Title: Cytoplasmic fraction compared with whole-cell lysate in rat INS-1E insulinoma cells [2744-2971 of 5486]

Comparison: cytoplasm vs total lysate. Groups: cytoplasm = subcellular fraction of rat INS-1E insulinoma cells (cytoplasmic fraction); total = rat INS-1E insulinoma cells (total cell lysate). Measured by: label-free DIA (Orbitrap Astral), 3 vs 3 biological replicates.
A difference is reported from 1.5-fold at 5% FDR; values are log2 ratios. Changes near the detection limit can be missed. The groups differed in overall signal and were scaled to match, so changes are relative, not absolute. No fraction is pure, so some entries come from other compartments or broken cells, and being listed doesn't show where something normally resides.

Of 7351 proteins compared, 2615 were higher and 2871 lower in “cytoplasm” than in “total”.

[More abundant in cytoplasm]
{"gene": "Cxhxorf38", "protein_id": "B1WBZ6", "log2_fold_change": "+1.1", "replicates_agreeing": "3/3"}
{"gene": "Akt3", "protein_id": "A0ABK0M2G0", "log2_fold_change": "+1.1", "replicates_agreeing": "3/3"}
{"gene": "Gclc", "protein_id": "P19468", "log2_fold_change": "+1.1", "replicates_agreeing": "3/3"}
{"gene": "Rassf5", "protein_id": "O35141", "log2_fold_change": "+1.1", "replicates_agreeing": "3/3"}
{"gene": "Xpo5", "protein_id": "A0A8I6AKL8", "log2_fold_change": "+1.1", "replicates_agreeing": "3/3"}
{"gene": "6430548M08Rikl", "protein_id": "A0A8I5Y1M9", "log2_fold_change": "+1.1", "replicates_agreeing": "3/3"}
{"gene": "Rasa4", "protein_id": "D3ZQH9", "log2_fold_change": "+1.1", "replicates_agreeing": "3/3"}
{"gene": "Raf1", "protein_id": "P11345", "log2_fold_change": "+1.1", "replicates_agreeing": "3/3"}
{"gene": "Osbp2", "protein_id": "D3ZHG4", "log2_fold_change": "+1.1", "replicates_agreeing": "3/3"}
{"gene": "Pygl", "protein_id": "P09811", "log2_fold_change": "+1.1", "replicates_agreeing": "3/3"}
{"gene": "Ran", "protein_id": "P62828", "log2_fold_change": "+1.1", "replicates_agreeing": "3/3"}
{"gene": "Pard6b", "protein_id": "D4A2F2", "log2_fold_change": "+1.1", "replicates_agreeing": "3/3"}
{"gene": "Hsph1", "protein_id": "Q66HA8", "log2_fold_change": "+1.1", "replicates_agreeing": "3/3"}
{"gene": "Ankmy2", "protein_id": "A0A0G2K8N6", "log2_fold_change": "+1.1", "replicates_agreeing": "3/3"}
{"gene": "Psma7", "protein_id": "P48004", "log2_fold_change": "+1.1", "replicates_agreeing": "3/3"}
{"gene": "Mcrip2", "protein_id": "A0A8I6A8M7", "log2_fold_change": "+1.1", "replicates_agreeing": "3/3"}
{"gene": "Hivep2", "protein_id": "G3V7H8", "log2_fold_change": "+1.1", "replicates_agreeing": "3/3"}
{"gene": "Klhl25", "protein_id": "Q4KLM4", "log2_fold_change": "+1.1", "replicates_agreeing": "3/3"}
{"gene": "Arpin", "protein_id": "D4A1B2", "log2_fold_change": "+1.1", "replicates_agreeing": "3/3"}
{"gene": "Pls3", "protein_id": "Q63598", "log2_fold_change": "+1.1", "replicates_agreeing": "3/3"}
{"gene": "Nek9", "protein_id": "A0A8I6AQL7", "log2_fold_change": "+1.1", "replicates_agreeing": "3/3"}
{"gene": "Rbm8a", "protein_id": "Q27W01", "log2_fold_change": "+1.1", "replicates_agreeing": "3/3"}
{"gene": "Prxl2b", "protein_id": "D3ZVR7", "log2_fold_change": "+1.1", "replicates_agreeing": "3/3"}
{"gene": "Cert1", "protein_id": "D4ACN6", "log2_fold_change": "+1.1", "replicates_agreeing": "3/3"}
{"gene": "Stk26", "protein_id": "A0A8I5ZV99", "log2_fold_change": "+1.1", "replicates_agreeing": "3/3"}
{"gene": "Rnf25", "protein_id": "A0ABK0LA20", "log2_fold_change": "+1.1", "replicates_agreeing": "3/3"}
{"gene": "Matk", "protein_id": "P41243", "log2_fold_change": "+1.1", "replicates_agreeing": "3/3"}
{"gene": "Selenow", "protein_id": "P63301", "log2_fold_change": "+1.1", "replicates_agreeing": "3/3"}
{"gene": "Kifbp", "protein_id": "Q4G074", "log2_fold_change": "+1.1", "replicates_agreeing": "3/3"}
{"gene": "Pak4", "protein_id": "B5DF62", "log2_fold_change": "+1.1", "replicates_agreeing": "3/3"}
{"gene": "Rnf187", "protein_id": "D3Z8N2", "log2_fold_change": "+1.1", "replicates_agreeing": "3/3"}
{"gene": "Bzw1", "protein_id": "Q6P7P5", "log2_fold_change": "+1.0", "replicates_agreeing": "3/3"}
{"gene": "Eef2k", "protein_id": "P70531", "log2_fold_change": "+1.0", "replicates_agreeing": "3/3"}
{"gene": "Sult2b1", "protein_id": "Q29YR5", "log2_fold_change": "+1.0", "replicates_agreeing": "3/3"}
{"gene": "Rnf123", "protein_id": "D3ZXK7", "log2_fold_change": "+1.0", "replicates_agreeing": "3/3"}
{"gene": "Sharpin", "protein_id": "Q9EQL9", "log2_fold_change": "+1.0", "replicates_agreeing": "3/3"}
{"gene": "Gdi1", "protein_id": "P50398", "log2_fold_change": "+1.0", "replicates_agreeing": "3/3"}
{"gene": "Arhgap44", "protein_id": "F1LQX4", "log2_fold_change": "+1.0", "replicates_agreeing": "3/3"}
{"gene": "Gbf1", "protein_id": "F1M8X9", "log2_fold_change": "+1.0", "replicates_agreeing": "3/3"}
{"gene": "Cse1l", "protein_id": "A0ABK0L107", "log2_fold_change": "+1.0", "replicates_agreeing": "3/3"}
{"gene": "Ccdc40", "protein_id": "A0A0G2JUV5", "log2_fold_change": "+1.0", "replicates_agreeing": "3/3"}
{"gene": "Hspa4l", "protein_id": "F7F2F3", "log2_fold_change": "+1.0", "replicates_agreeing": "3/3"}
{"gene": "Abraxas2", "protein_id": "D4A415", "log2_fold_change": "+1.0", "replicates_agreeing": "3/3"}
{"gene": "Grhpr", "protein_id": "A0A8J8XIM5", "log2_fold_change": "+1.0", "replicates_agreeing": "3/3"}
{"gene": "Oga", "protein_id": "Q8VIJ5", "log2_fold_change": "+1.0", "replicates_agreeing": "3/3"}
{"gene": "Septin3", "protein_id": "A0A8I6AME4", "log2_fold_change": "+1.0", "replicates_agreeing": "3/3"}
{"gene": "Psmd4", "protein_id": "A6K2U1", "log2_fold_change": "+1.0", "replicates_agreeing": "3/3"}
{"gene": "Mycbp", "protein_id": "A0A8I5ZT87", "log2_fold_change": "+1.0", "replicates_agreeing": "3/3"}
{"gene": "Glrx3", "protein_id": "A0A0G2K5P8", "log2_fold_change": "+1.0", "replicates_agreeing": "3/3"}
{"gene": "Fhip1b", "protein_id": "A0A8L2UJU3", "log2_fold_change": "+1.0", "replicates_agreeing": "3/3"}
{"gene": "Ifi47", "protein_id": "E9PU10", "log2_fold_change": "+1.0", "replicates_agreeing": "3/3"}
{"gene": "Mapk13", "protein_id": "G3V618", "log2_fold_change": "+1.0", "replicates_agreeing": "3/3"}
{"gene": "Cish", "protein_id": "O70512", "log2_fold_change": "+1.0", "replicates_agreeing": "3/3"}
{"gene": "Usp9x", "protein_id": "A0A0G2K2C7", "log2_fold_change": "+1.0", "replicates_agreeing": "3/3"}
{"gene": "Rassf6", "protein_id": "Q4QR82", "log2_fold_change": "+1.0", "replicates_agreeing": "3/3"}
{"gene": "Dbnl", "protein_id": "Q9JHL4", "log2_fold_change": "+1.0", "replicates_agreeing": "3/3"}
{"gene": "Trim72", "protein_id": "A0JPQ4", "log2_fold_change": "+1.0", "replicates_agreeing": "3/3"}
{"gene": "Zfyve16", "protein_id": "D4ADF6", "log2_fold_change": "+1.0", "replicates_agreeing": "3/3"}
{"gene": "Git2", "protein_id": "Q66H91", "log2_fold_change": "+1.0", "replicates_agreeing": "3/3"}
{"gene": "Ulk3", "protein_id": "D3ZHP7", "log2_fold_change": "+1.0", "replicates_agreeing": "3/3"}
{"gene": "Pex5", "protein_id": "Q2M2R8", "log2_fold_change": "+1.0", "replicates_agreeing": "3/3"}
{"gene": "Hap1", "protein_id": "P54256", "log2_fold_change": "+1.0", "replicates_agreeing": "3/3"}
{"gene": "Frk", "protein_id": "Q62662", "log2_fold_change": "+1.0", "replicates_agreeing": "3/3"}
{"gene": "Exoc6b", "protein_id": "A0A0G2JYR1", "log2_fold_change": "+1.0", "replicates_agreeing": "3/3"}
{"gene": "Katna1", "protein_id": "Q6E0V2", "log2_fold_change": "+1.0", "replicates_agreeing": "3/3"}
{"gene": "Dpysl4", "protein_id": "Q62951", "log2_fold_change": "+1.0", "replicates_agreeing": "3/3"}
{"gene": "Gipc3", "protein_id": "A0ABK0LNW2", "log2_fold_change": "+1.0", "replicates_agreeing": "3/3"}
{"gene": "Gsdme", "protein_id": "F1MAG0", "log2_fold_change": "+1.0", "replicates_agreeing": "3/3"}
{"gene": "Exoc3", "protein_id": "A0A8L2QA79", "log2_fold_change": "+1.0", "replicates_agreeing": "3/3"}
{"gene": "Setmar", "protein_id": "Q5I0M0", "log2_fold_change": "+1.0", "replicates_agreeing": "3/3"}
{"gene": "Txndc9", "protein_id": "Q8K581", "log2_fold_change": "+1.0", "replicates_agreeing": "3/3"}
{"gene": "Stk38", "protein_id": "G3V9Q4", "log2_fold_change": "+1.0", "replicates_agreeing": "3/3"}
{"gene": "Cfap418", "protein_id": "Q6AY71", "log2_fold_change": "+1.0", "replicates_agreeing": "3/3"}
{"gene": "Nubp2", "protein_id": "Q68FS1", "log2_fold_change": "+1.0", "replicates_agreeing": "3/3"}
{"gene": "Masp2", "protein_id": "A0ABK0M2R6", "log2_fold_change": "+1.0", "replicates_agreeing": "3/3"}
{"gene": "Iqsec2", "protein_id": "A0A8I6GKX8", "log2_fold_change": "+1.0", "replicates_agreeing": "3/3"}
{"gene": "Sms", "protein_id": "Q3MIE9", "log2_fold_change": "+1.0", "replicates_agreeing": "3/3"}
{"gene": "Asns", "protein_id": "P49088", "log2_fold_change": "+1.0", "replicates_agreeing": "3/3"}
{"gene": "Nlrp1b", "protein_id": "M0R4T2", "log2_fold_change": "+1.0", "replicates_agreeing": "3/3"}
{"gene": "Irf3", "protein_id": "F7EXX5", "log2_fold_change": "+1.0", "replicates_agreeing": "3/3"}
{"gene": "Wdr13", "protein_id": "G3V6Q3", "log2_fold_change": "+1.0", "replicates_agreeing": "3/3"}
{"gene": "Fbxo30", "protein_id": "Q5XI67", "log2_fold_change": "+1.0", "replicates_agreeing": "3/3"}
{"gene": "Ccndbp1", "protein_id": "Q5BK06", "log2_fold_change": "+1.0", "replicates_agreeing": "3/3"}
{"gene": "Phospho2", "protein_id": "Q66HC4", "log2_fold_change": "+1.0", "replicates_agreeing": "3/3"}
{"gene": "Cnrip1", "protein_id": "Q5M7A7", "log2_fold_change": "+1.0", "replicates_agreeing": "3/3"}
{"gene": "Hagh", "protein_id": "O35952", "log2_fold_change": "+1.0", "replicates_agreeing": "3/3"}
{"gene": "Anxa6", "protein_id": "A0A8I5ZMD4", "log2_fold_change": "+1.0", "replicates_agreeing": "3/3"}
{"gene": "Rwdd4", "protein_id": "Q569B7", "log2_fold_change": "+1.0", "replicates_agreeing": "3/3"}
{"gene": "Osgep", "protein_id": "Q9WVS2", "log2_fold_change": "+1.0", "replicates_agreeing": "3/3"}
{"gene": "Cyrib", "protein_id": "A0A0G2K4V6", "log2_fold_change": "+1.0", "replicates_agreeing": "3/3"}
{"gene": "Malt1", "protein_id": "D4A980", "log2_fold_change": "+1.0", "replicates_agreeing": "3/3"}
{"gene": "Abi1", "protein_id": "Q9QZM5", "log2_fold_change": "+1.0", "replicates_agreeing": "3/3"}
{"gene": "Prkd3", "protein_id": "D4A229", "log2_fold_change": "+1.0", "replicates_agreeing": "3/3"}
{"gene": "Usp4", "protein_id": "B2GUZ1", "log2_fold_change": "+1.0", "replicates_agreeing": "3/3"}
{"gene": "Usp5", "protein_id": "D3ZVQ0", "log2_fold_change": "+1.0", "replicates_agreeing": "3/3"}
{"gene": "Chmp1a", "protein_id": "A0A8I6GLB8", "log2_fold_change": "+1.0", "replicates_agreeing": "3/3"}
{"gene": "Rrm2l1", "protein_id": "A0ABK0LYA4", "log2_fold_change": "+1.0", "replicates_agreeing": "3/3"}
{"gene": "Wasf2", "protein_id": "Q5FWU0", "log2_fold_change": "+1.0", "replicates_agreeing": "3/3"}
{"gene": "Heatr5b", "protein_id": "A0A8I6GJQ5", "log2_fold_change": "+1.0", "replicates_agreeing": "3/3"}
{"gene": "Pgm5", "protein_id": "A0A8I6AHF8", "log2_fold_change": "+1.0", "replicates_agreeing": "3/3"}
{"gene": "Golga3", "protein_id": "D3ZLD5", "log2_fold_change": "+1.0", "replicates_agreeing": "3/3"}
{"gene": "Dnajc27", "protein_id": "Q6IML7", "log2_fold_change": "+1.0", "replicates_agreeing": "3/3"}
{"gene": "Bcr", "protein_id": "F1LXF1", "log2_fold_change": "+1.0", "replicates_agreeing": "3/3"}
{"gene": "Ccdc25", "protein_id": "D4AAU6", "log2_fold_change": "+1.0", "replicates_agreeing": "3/3"}
{"gene": "Taldo1", "protein_id": "Q9EQS0", "log2_fold_change": "+1.0", "replicates_agreeing": "3/3"}
{"gene": "Arhgap6", "protein_id": "A0A8I6AAE4", "log2_fold_change": "+1.0", "replicates_agreeing": "3/3"}
{"gene": "Ywhae", "protein_id": "P62260", "log2_fold_change": "+1.0", "replicates_agreeing": "3/3"}
{"gene": "Hace1", "protein_id": "D3ZBM7", "log2_fold_change": "+1.0", "replicates_agreeing": "3/3"}
{"gene": "Csad", "protein_id": "Q64611", "log2_fold_change": "+1.0", "replicates_agreeing": "3/3"}
{"gene": "Cd2ap", "protein_id": "F1LRS8", "log2_fold_change": "+1.0", "replicates_agreeing": "3/3"}
{"gene": "Rab28", "protein_id": "P51158", "log2_fold_change": "+1.0", "replicates_agreeing": "3/3"}
{"gene": "Cyth2", "protein_id": "P63035", "log2_fold_change": "+1.0", "replicates_agreeing": "3/3"}
{"gene": "ENSRNOG00000063545", "protein_id": "A0A8I5ZYB0", "log2_fold_change": "+1.0", "replicates_agreeing": "3/3"}
{"gene": "Ube2f", "protein_id": "Q5U203", "log2_fold_change": "+1.0", "replicates_agreeing": "3/3"}

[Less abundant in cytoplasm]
{"gene": "Stx12", "protein_id": "G3V7P1", "log2_fold_change": -2.4, "replicates_agreeing": "3/3"}
{"gene": "Prlr", "protein_id": "P05710", "log2_fold_change": -2.4, "replicates_agreeing": "2/2"}
{"gene": "Med19", "protein_id": "D3ZAP1", "log2_fold_change": -2.4, "replicates_agreeing": "2/2"}
{"gene": "Ppp1r9a", "protein_id": "A0ABK0LBG5", "log2_fold_change": -2.4, "replicates_agreeing": "3/3"}
{"gene": "Las1l", "protein_id": "A0A096MJM8", "log2_fold_change": -2.4, "replicates_agreeing": "3/3"}
{"gene": "Stxbp5", "protein_id": "Q9WU70", "log2_fold_change": -2.4, "replicates_agreeing": "3/3"}
{"gene": "Meak7", "protein_id": "A0ABK0LQB5", "log2_fold_change": -2.4, "replicates_agreeing": "3/3"}
{"gene": "Cggbp1", "protein_id": "D4ADB4", "log2_fold_change": -2.4, "replicates_agreeing": "3/3"}
{"gene": "Ctnna2", "protein_id": "A0ABK0LEF9", "log2_fold_change": -2.4, "replicates_agreeing": "3/3"}
{"gene": "Taf5l1", "protein_id": "A0ABK0M2M1", "log2_fold_change": -2.4, "replicates_agreeing": "2/2"}
{"gene": "Ints3", "protein_id": "D3ZUT9", "log2_fold_change": -2.4, "replicates_agreeing": "3/3"}
{"gene": "Scg3", "protein_id": "A0ABK0LE41", "log2_fold_change": -2.4, "replicates_agreeing": "3/3"}
{"gene": "Lmbrd2", "protein_id": "D3ZUP8", "log2_fold_change": -2.4, "replicates_agreeing": "3/3"}
{"gene": "Ptbp2", "protein_id": "Q66H20", "log2_fold_change": -2.4, "replicates_agreeing": "3/3"}
{"gene": "Igfbp4", "protein_id": "P21744", "log2_fold_change": -2.4, "replicates_agreeing": "3/3"}
{"gene": "Syt17", "protein_id": "Q62807", "log2_fold_change": -2.4, "replicates_agreeing": "3/3"}
{"gene": "Smc3", "protein_id": "F1LQB2", "log2_fold_change": -2.4, "replicates_agreeing": "3/3"}
{"gene": "Phf2", "protein_id": "A0A8I5ZVJ1", "log2_fold_change": -2.4, "replicates_agreeing": "3/3"}
{"gene": "Mthfd1l", "protein_id": "B2GUZ3", "log2_fold_change": -2.4, "replicates_agreeing": "3/3"}
{"gene": "Ssrp1", "protein_id": "Q04931", "log2_fold_change": -2.4, "replicates_agreeing": "3/3"}
{"gene": "Sugp1", "protein_id": "A0A8L2R876", "log2_fold_change": -2.4, "replicates_agreeing": "3/3"}
{"gene": "Mbtd1", "protein_id": "A0A8I5Y128", "log2_fold_change": -2.4, "replicates_agreeing": "2/2"}
{"gene": "Nop9", "protein_id": "D3ZKI9", "log2_fold_change": -2.4, "replicates_agreeing": "3/3"}
{"gene": "Usp48", "protein_id": "F1M9B3", "log2_fold_change": -2.4, "replicates_agreeing": "3/3"}
{"gene": "Dimt1", "protein_id": "A0A8I6G2S6", "log2_fold_change": -2.4, "replicates_agreeing": "3/3"}
{"gene": "Ncapd3", "protein_id": "A0A140UHX3", "log2_fold_change": -2.4, "replicates_agreeing": "3/3"}
{"gene": "C2cd4c", "protein_id": "A0ABK0LDH7", "log2_fold_change": -2.4, "replicates_agreeing": "3/3"}
{"gene": "Srcap", "protein_id": "A0A8I5ZYJ1", "log2_fold_change": -2.4, "replicates_agreeing": "3/3"}
{"gene": "Susd2", "protein_id": "A0A0G2K0Q8", "log2_fold_change": -2.4, "replicates_agreeing": "2/2"}
{"gene": "Tmem163", "protein_id": "A9CMA6", "log2_fold_change": -2.4, "replicates_agreeing": "3/3"}
{"gene": "Supt3h", "protein_id": "A0A8I6AS14", "log2_fold_change": -2.4, "replicates_agreeing": "2/2"}
{"gene": "Numb", "protein_id": "Q2LC84", "log2_fold_change": -2.4, "replicates_agreeing": "3/3"}
{"gene": "Pdzk1ip1", "protein_id": "Q923S2", "log2_fold_change": -2.4, "replicates_agreeing": "3/3"}
{"gene": "Ing4", "protein_id": "A0A8J8YN55", "log2_fold_change": -2.4, "replicates_agreeing": "3/3"}
{"gene": "Bcam", "protein_id": "Q9ESS6", "log2_fold_change": -2.4, "replicates_agreeing": "3/3"}
{"gene": "Palm", "protein_id": "Q920Q0", "log2_fold_change": -2.4, "replicates_agreeing": "3/3"}
{"gene": "Gpm6b", "protein_id": "A0A8I6A9L3", "log2_fold_change": -2.4, "replicates_agreeing": "2/2"}
{"gene": "Xpc", "protein_id": "D4A3D8", "log2_fold_change": -2.4, "replicates_agreeing": "2/2"}
{"gene": "Emsy", "protein_id": "A0A8I5YCB7", "log2_fold_change": -2.4, "replicates_agreeing": "3/3"}
{"gene": "Rbm45", "protein_id": "G3V9K8", "log2_fold_change": -2.4, "replicates_agreeing": "2/2"}
{"gene": "Acin1", "protein_id": "E9PST5", "log2_fold_change": -2.4, "replicates_agreeing": "3/3"}
{"gene": "Plekhh3", "protein_id": "A0A8L2QGA8", "log2_fold_change": -2.4, "replicates_agreeing": "2/2"}
{"gene": "Borcs6", "protein_id": "Q66H43", "log2_fold_change": -2.4, "replicates_agreeing": "3/3"}
{"gene": "Atrx", "protein_id": "A0A8I6GFB1", "log2_fold_change": -2.4, "replicates_agreeing": "3/3"}
{"gene": "Fam76a", "protein_id": "D3ZEU8", "log2_fold_change": -2.4, "replicates_agreeing": "2/2"}
{"gene": "Dnajc13", "protein_id": "A0A8I6AX46", "log2_fold_change": -2.4, "replicates_agreeing": "3/3"}
{"gene": "Gulp1", "protein_id": "Q5PQS4", "log2_fold_change": -2.4, "replicates_agreeing": "3/3"}
{"gene": "Yeats2", "protein_id": "A0A8I5ZPX3", "log2_fold_change": -2.4, "replicates_agreeing": "3/3"}
{"gene": "Snap23", "protein_id": "O70377", "log2_fold_change": -2.4, "replicates_agreeing": "2/2"}
{"gene": "Cpsf2", "protein_id": "A0A0G2KA08", "log2_fold_change": -2.4, "replicates_agreeing": "3/3"}
{"gene": "Misp3", "protein_id": "A0ABK0L4X9", "log2_fold_change": -2.4, "replicates_agreeing": "2/2"}
{"gene": "Gkap1", "protein_id": "Q5XIG5", "log2_fold_change": -2.4, "replicates_agreeing": "3/3"}
{"gene": "Bcas2", "protein_id": "B5DFM8", "log2_fold_change": -2.3, "replicates_agreeing": "3/3"}
{"gene": "Sntb2", "protein_id": "D3ZMX6", "log2_fold_change": -2.3, "replicates_agreeing": "3/3"}
{"gene": "Rab23", "protein_id": "D3ZRM5", "log2_fold_change": -2.3, "replicates_agreeing": "3/3"}
{"gene": "Usf2", "protein_id": "Q63665", "log2_fold_change": -2.3, "replicates_agreeing": "2/2"}
{"gene": "Rab11fip5", "protein_id": "A0A0G2K1W1", "log2_fold_change": -2.3, "replicates_agreeing": "3/3"}
{"gene": "Zmym2", "protein_id": "A0ABK0L2Y8", "log2_fold_change": -2.3, "replicates_agreeing": "3/3"}
{"gene": "Ttc7a", "protein_id": "A0A0G2JX01", "log2_fold_change": -2.3, "replicates_agreeing": "3/3"}
{"gene": "Nr2f2", "protein_id": "O09018", "log2_fold_change": -2.3, "replicates_agreeing": "3/3"}
{"gene": "Fam76b", "protein_id": "A0A8I6GG35", "log2_fold_change": -2.3, "replicates_agreeing": "2/2"}
{"gene": "Rab18", "protein_id": "Q5EB77", "log2_fold_change": -2.3, "replicates_agreeing": "3/3"}
{"gene": "Snx27", "protein_id": "Q8K4V4", "log2_fold_change": -2.3, "replicates_agreeing": "3/3"}
{"gene": "Snrpb2", "protein_id": "A0A8I6GAM2", "log2_fold_change": -2.3, "replicates_agreeing": "3/3"}
{"gene": "Spats2", "protein_id": "A0A8I6AE83", "log2_fold_change": -2.3, "replicates_agreeing": "3/3"}
{"gene": "Snrnp27", "protein_id": "D3ZR17", "log2_fold_change": -2.3, "replicates_agreeing": "3/3"}
{"gene": "Slc37a1", "protein_id": "Q66H72", "log2_fold_change": -2.3, "replicates_agreeing": "3/3"}
{"gene": "Zfp219", "protein_id": "A6KEF7", "log2_fold_change": -2.3, "replicates_agreeing": "3/3"}
{"gene": "Rnf2", "protein_id": "A0A8I6GLZ9", "log2_fold_change": -2.3, "replicates_agreeing": "3/3"}
{"gene": "Plekhb2", "protein_id": "A0A8I6AN59", "log2_fold_change": -2.3, "replicates_agreeing": "2/2"}
{"gene": "Nol7", "protein_id": "D3ZAQ6", "log2_fold_change": -2.3, "replicates_agreeing": "3/3"}
{"gene": "Rara", "protein_id": "A0ABK0L4G2", "log2_fold_change": -2.3, "replicates_agreeing": "2/2"}
{"gene": "Taf4", "protein_id": "A0A0G2K849", "log2_fold_change": -2.3, "replicates_agreeing": "3/3"}
{"gene": "Kdm6a", "protein_id": "A0A8I6A5T3", "log2_fold_change": -2.3, "replicates_agreeing": "3/3"}
{"gene": "Cntn1", "protein_id": "Q63198", "log2_fold_change": -2.3, "replicates_agreeing": "3/3"}
{"gene": "Vrk1", "protein_id": "A0A8I5XW39", "log2_fold_change": -2.3, "replicates_agreeing": "3/3"}
{"gene": "Eloa", "protein_id": "Q63187", "log2_fold_change": -2.3, "replicates_agreeing": "2/2"}
{"gene": "Kat7", "protein_id": "A0A8I6AGI2", "log2_fold_change": -2.3, "replicates_agreeing": "3/3"}
{"gene": "Rfx5", "protein_id": "D3ZHD7", "log2_fold_change": -2.3, "replicates_agreeing": "2/2"}
{"gene": "Arglu1", "protein_id": "Q5BJT0", "log2_fold_change": -2.3, "replicates_agreeing": "2/2"}
{"gene": "Kat14", "protein_id": "D3ZSX8", "log2_fold_change": -2.3, "replicates_agreeing": "3/3"}
{"gene": "Commd6", "protein_id": "D4A8E7", "log2_fold_change": -2.3, "replicates_agreeing": "3/3"}
{"gene": "Ccnc", "protein_id": "A0A8I5ZM04", "log2_fold_change": -2.3, "replicates_agreeing": "3/3"}
{"gene": "Srrt", "protein_id": "A0A8I6AM26", "log2_fold_change": -2.3, "replicates_agreeing": "3/3"}
{"gene": "Slc25a40", "protein_id": "Q498U3", "log2_fold_change": -2.3, "replicates_agreeing": "3/3"}
{"gene": "St18", "protein_id": "D3ZTP6", "log2_fold_change": -2.3, "replicates_agreeing": "3/3"}
{"gene": "Fundc1", "protein_id": "Q5BJS4", "log2_fold_change": -2.3, "replicates_agreeing": "3/3"}
{"gene": "Zfp654", "protein_id": "D3ZMK5", "log2_fold_change": -2.3, "replicates_agreeing": "3/3"}
{"gene": "Lad1", "protein_id": "A0A8I6AFD2", "log2_fold_change": -2.3, "replicates_agreeing": "3/3"}
{"gene": "Clip2", "protein_id": "G3V949", "log2_fold_change": -2.3, "replicates_agreeing": "3/3"}
{"gene": "Thoc6", "protein_id": "Q6AY87", "log2_fold_change": -2.3, "replicates_agreeing": "3/3"}
{"gene": "Aptx", "protein_id": "Q8K4H4", "log2_fold_change": -2.3, "replicates_agreeing": "3/3"}
{"gene": "Tmem87b", "protein_id": "D4A7B6", "log2_fold_change": -2.3, "replicates_agreeing": "3/3"}
{"gene": "Orc4", "protein_id": "A0A8I5Y5K9", "log2_fold_change": -2.3, "replicates_agreeing": "3/3"}
{"gene": "Nup37", "protein_id": "A0A0G2KAC2", "log2_fold_change": -2.3, "replicates_agreeing": "3/3"}
{"gene": "Adgrl1", "protein_id": "O88917", "log2_fold_change": -2.3, "replicates_agreeing": "2/2"}
{"gene": "Kif20a", "protein_id": "A6J2V3", "log2_fold_change": -2.3, "replicates_agreeing": "3/3"}
{"gene": "Tfip11", "protein_id": "Q5U2Y6", "log2_fold_change": -2.3, "replicates_agreeing": "3/3"}
{"gene": "Rcor3", "protein_id": "A0A8I5YCF9", "log2_fold_change": -2.3, "replicates_agreeing": "3/3"}
{"gene": "Zgpat", "protein_id": "Q5PPF5", "log2_fold_change": -2.3, "replicates_agreeing": "3/3"}
{"gene": "Zcchc18", "protein_id": "A0A8I6AJH1", "log2_fold_change": -2.3, "replicates_agreeing": "3/3"}
{"gene": "Mrgbp", "protein_id": "G3V751", "log2_fold_change": -2.3, "replicates_agreeing": "3/3"}
{"gene": "Sp2", "protein_id": "A0ABK0LHR3", "log2_fold_change": -2.3, "replicates_agreeing": "3/3"}
{"gene": "Tox4", "protein_id": "A6KEH2", "log2_fold_change": -2.3, "replicates_agreeing": "3/3"}
{"gene": "Bap1", "protein_id": "D3ZHS6", "log2_fold_change": -2.2, "replicates_agreeing": "3/3"}
{"gene": "Snip1", "protein_id": "Q5M9G6", "log2_fold_change": -2.2, "replicates_agreeing": "2/2"}
{"gene": "Pcdhgb7", "protein_id": "Q5PQQ0", "log2_fold_change": -2.2, "replicates_agreeing": "3/3"}
{"gene": "Sympk", "protein_id": "A0A0G2K1E5", "log2_fold_change": -2.2, "replicates_agreeing": "3/3"}
{"gene": "C17h5orf24", "protein_id": "M0R469", "log2_fold_change": -2.2, "replicates_agreeing": "3/3"}
{"gene": "Zbtb41", "protein_id": "A0ABK0LUC2", "log2_fold_change": -2.2, "replicates_agreeing": "3/3"}
{"gene": "Tex54", "protein_id": "B0BNI2", "log2_fold_change": -2.2, "replicates_agreeing": "3/3"}
{"gene": "Nvl", "protein_id": "A0ABK0LVZ7", "log2_fold_change": -2.2, "replicates_agreeing": "2/2"}
{"gene": "Nop16", "protein_id": "Q1RP77", "log2_fold_change": -2.2, "replicates_agreeing": "3/3"}
{"gene": "Rab30", "protein_id": "Q5BK72", "log2_fold_change": -2.2, "replicates_agreeing": "3/3"}